**PA4312 DUF2334 domain-containing protein, Pseudomonas aeruginosa [Q9HW89]**

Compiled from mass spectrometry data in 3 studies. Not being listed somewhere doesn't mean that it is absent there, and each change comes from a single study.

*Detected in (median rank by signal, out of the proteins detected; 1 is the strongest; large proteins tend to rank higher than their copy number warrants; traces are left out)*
* cultured cells [rank 2500 of 3800 (2 studies)]

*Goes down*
* Pseudomonas aeruginosa cultured in LB medium to early stationary phase; oxaborole-resistant mutant 10 vs wild type: 1.7-fold (n=4)
* Pseudomonas aeruginosa cultured in LB medium to early stationary phase; oxaborole-resistant mutant 11 vs wild type: 1.5-fold (n=4)